Title: SCARB1 (Scavenger receptor class B member 1), Bos taurus

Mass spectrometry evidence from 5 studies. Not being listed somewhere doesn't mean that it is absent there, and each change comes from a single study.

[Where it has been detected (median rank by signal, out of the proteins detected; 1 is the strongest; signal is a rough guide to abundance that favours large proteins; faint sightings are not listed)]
- corpus luteum  rank 180 of 1700 (1 study)
- testis  rank 860 of 4400 (1 study)
- cumulus cells  rank 1000 of 2100 (1 study)
- MDBK cells  rank 2100 of 3100 (1 study)
- MDBK cells (Bos taurus with Caprine alphaherpesvirus 1)  rank 2100 of 3100 (1 study)

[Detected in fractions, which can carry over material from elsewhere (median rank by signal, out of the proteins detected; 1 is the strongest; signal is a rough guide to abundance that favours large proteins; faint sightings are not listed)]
- rod outer segments, membranes  rank 420 of 2900 (1 study)

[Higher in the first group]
- corpus luteum of German Fleckvieh dairy cows | pregnancy month >7 vs month 1-2 | 1.6x (n=8)

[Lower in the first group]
- corpus luteum of German Fleckvieh dairy cows | estrous cycle day >18 vs day 13-17 (regression) | 4.1x (n=8)